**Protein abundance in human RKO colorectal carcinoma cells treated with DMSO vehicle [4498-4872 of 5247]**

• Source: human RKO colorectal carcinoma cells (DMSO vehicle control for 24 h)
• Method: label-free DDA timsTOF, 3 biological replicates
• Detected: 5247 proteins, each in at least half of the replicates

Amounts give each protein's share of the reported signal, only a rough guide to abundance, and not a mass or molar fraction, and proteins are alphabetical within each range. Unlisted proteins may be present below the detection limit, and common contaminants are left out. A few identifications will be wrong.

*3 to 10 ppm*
ABI2; ACOT8; ACTG1; AGAP1; AGFG2; AHCYL2; ALS2; AMBRA1; ANKS1A; APOL2.
ARHGAP22; ARHGEF5; ARID4B; ASB6; ASL; ASXL1; ATP11B; ATP13A3; ATP5IF1; ATP6AP1.
ATRIP; ATRN; ATXN7L2; AVL9; BABAM2; BACH1; BANF1; BBX; BCAR1; BIRC2.
BMP2K; BPHL; C12orf57; C18orf21; C1orf174; C1orf198; C1orf43; C3orf20; C4A; C5orf22.
C5orf24; CACUL1; CAMK1D; CAPN15; CAPRIN2; CC2D1B; CCDC85C; CCP110; CDC37L1; CDCA7L.
CDK2AP1; CEBPB; CENPU; CEP170B; CEP41; CFAP97; CHD6; CHDH; CHTF8; CIC.
CLEC3B; CLIP2; CNNM4; CNOT4; CNOT6; CNTROB; COMMD1; COQ3; COQ8B; COQ9.
COX15; COX7B; CREB1; CREBBP; CRIP2; CTH; CXorf38; CYB5R4; CYTH1; DCAF5.
DCAF8; DCTPP1; DCUN1D3; DENND10P1; DHX35; DNA2; DNAAF10; DNAJB14; DNAJC25; DOCK1.
EBAG9; EEF2K; EFNB2; EGFL7; EIF1AD; ELP4; EPHB2; EPHX2; EPS8; ERCC6.
ERMP1; ERO1B; ESCO2; EXO1; EXOC6B; F8A1; FAM136A; FAM98C; FASTKD1; FASTKD3.
FER; FHIP1B; FHIP2A; FLCN; FOSL1; FOXO3; FRA10AC1; FRMD6; FZR1; GALNT2.
GCSH; GEMIN6; GGA2; GGA3; GHDC; GINS4; GLT8D1; GNAI1; GPAM; GPATCH11.
GPATCH2; GRAMD2A; GRK6; HABP4; HECTD3; HGF; HLA-C; HLA-E; HPF1; ICOSLG.
IMPACT; INO80E; IRF3; IRGQ; KCTD10; KCTD3; KDM4B; KDM4C; KHDC4; KHNYN.
KIAA0319L; KLC4; KLF16; KLHL26; KYAT1; L3MBTL3; LAMTOR5; LCMT1; LCOR; LDLRAP1.
LIMS1; LPCAT2; LRRC8C; LXN; LYSMD2; MAFK; MAGED1; MAP3K4; MAP4K3; MAPK12.
MAPK7; MED11; MED22; MED24; MED4; METTL18; MEX3D; MFF; MGRN1; MIEF1.
MLH3; MMS22L; MNAT1; MOCS2; MON1A; MPI; MSTO1; MTMR10; MTMR9; MTRES1.
MTX3; MVK; NAA16; NABP2; NAF1; NARS2; NAXE; NCKIPSD; NDUFAB1; NDUFS6.
NEK3; NENF; NES; NFIB; NPC1; NSMCE1; NUDT15; NUDT2; OCLN; ODR4.
OFD1; PARD6B; PARP12; PARS2; PBX2; PC; PCBD1; PCCB; PDE4DIP; PDIA5.
PDZD8; PEA15; PFDN4; PFKFB2; PHETA2; PHF20; PHF20L1; PHF21A; PHRF1; PIAS1.
PIGO; PIK3AP1; PIKFYVE; PIN4; PLBD1; PLCD3; PLEKHA8; PLEKHM2; PMM1; PNPO.
POLR2M; POMK; POU2F1; PPIE; PPP2CB; PRDM10; PRKY; PRPF39; PSMB10; PSME3IP1.
PUSL1; PYGM; QPCTL; R3HDM1; RAB28; RAB29; RAB3IL1; RAD17; RAD54L2; RALGAPB.
RAP2C; RBM15B; RBM7; RBSN; RDH13; RELB; RHBDD2; RIPOR1; RNASET2; RP9.
RPAP2; SAC3D1; SAMD4B; SCFD2; SCN4A; SCRN2; SCRN3; SEC11C; SEC14L2; SECISBP2.
SEPHS2; SEPTIN5; SERGEF; SESN2; SFT2D2; SGF29; SGTB; SH3KBP1; SIX4; SLC25A29.
SLC30A6; SLC39A6; SLC7A1; SNRNP27; SNX17; SNX19; SNX33; SOAT1; SPC25; SPG7.
SRR; SRXN1; STAM2; STARD10; STAT5A; STIM2; SUDS3; SYF2; SYK; SYNRG.
TAF1; TAF1B; TAF9B; TAOK3; TARBP2; TATDN1; TBC1D20; TBC1D22A; TCTN3; TDRD3.
TEFM; TERF2IP; TGFBR1; TIMM13; TM9SF1; TMED3; TMED4; TMEM126B; TMEM161A; TMEM179B.
TNIP1; TPD52L1; TPRKB; TRAF6; TRAF7; TRAPPC11; TRAPPC6B; TRIM4; TRIM5; TRPT1.
TSEN2; TYK2; UBL5; UBQLN4; UBR3; UBXN8; UCK1; UCKL1; UEVLD; URI1.
USP42; USP9Y; VAMP2; VPS37A; VPS37B; VRK3; WDR45B; WDR47; WDR81; WRAP53.
YPEL5; ZBTB40; ZCCHC7; ZCCHC9; ZDHHC5; ZFAND1; ZHX3; ZMAT3; ZNF106; ZNF16.
ZNF24; ZNF556; ZNF579; ZNF655; ZNHIT2.